PS O-18:0

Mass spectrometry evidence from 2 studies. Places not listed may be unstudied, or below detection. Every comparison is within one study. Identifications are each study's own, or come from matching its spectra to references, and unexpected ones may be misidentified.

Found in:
cultured cells (Trypanosoma brucei brucei) | 2 studies

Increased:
MIPS15 (1 µM, 5 h) vs DMSO, in cultured bloodstream-form Trypanosoma brucei brucei strain 427 cells: 1.7-fold (n=4)

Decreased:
MMV688279 (0.5 µM, 5 h) vs DMSO, in cultured bloodstream-form Trypanosoma brucei brucei strain 427 cells: 2.1-fold (n=4)
MMV689028 (0.5 µM, 5 h) vs DMSO, in cultured bloodstream-form Trypanosoma brucei brucei strain 427 cells: 2.4-fold (n=4)
MMV689029 (0.5 µM, 5 h) vs DMSO, in cultured bloodstream-form Trypanosoma brucei brucei strain 427 cells: 2.3-fold (n=4)